## Sus scrofa MYH10 Myosin motor domain-containing protein

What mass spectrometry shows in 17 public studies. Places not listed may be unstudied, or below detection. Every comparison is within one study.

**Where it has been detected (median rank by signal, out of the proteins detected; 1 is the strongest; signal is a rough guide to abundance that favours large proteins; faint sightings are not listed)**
granulosa cells — no. 13 of 4300 (1 study)
endometrium — no. 50 of 5100 (1 study)
lung lower lobe — no. 51 of 3200 (1 study)
lung upper lobe — no. 56 of 2900 (1 study)
glomerulus — no. 46 of 1400 (1 study)
lung — no. 91 of 4600 (1 study)
lung — no. 76 of 2400 (1 study)
airway leukocytes — no. 82 of 2400 (1 study)
breast — no. 83 of 2200 (1 study)
pancreatic ductal organoids — no. 180 of 8300 (1 study)
proximal colon — no. 180 of 3500 (1 study)
kidney — no. 190 of 3300 (1 study)
cecum — no. 230 of 3500 (1 study)
stomach pylorus — no. 250 of 3000 (1 study)
distal colon — no. 260 of 3200 (1 study)
pancreas — no. 500 of 6900 (1 study)
stomach fundus — no. 310 of 2400 (1 study)
duodenum — no. 430 of 3500 (1 study)
liver — no. 560 of 5600 (1 study)
jejunum — no. 520 of 3500 (1 study)
ileum — no. 560 of 3300 (1 study)
heart — no. 640 of 1400 (1 study)
IPEC-J2 cells (Sus scrofa with Salmonella enterica) — no. 820 of 2100 (1 study)
heart left ventricle — no. 660 of 1300 (1 study)
IPEC-J2 cells — no. 830 of 2000 (1 study)

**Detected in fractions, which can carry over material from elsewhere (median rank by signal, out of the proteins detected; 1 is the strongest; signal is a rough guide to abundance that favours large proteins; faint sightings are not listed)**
breast, decellularized extracellular matrix — no. 76 of 1300 (1 study)
small intestine, decellularized extracellular matrix — no. 120 of 730 (1 study)

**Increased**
360 days vs 60 days of age [backfat of Ningxiang barrow pigs]: 1.3-fold (n=3)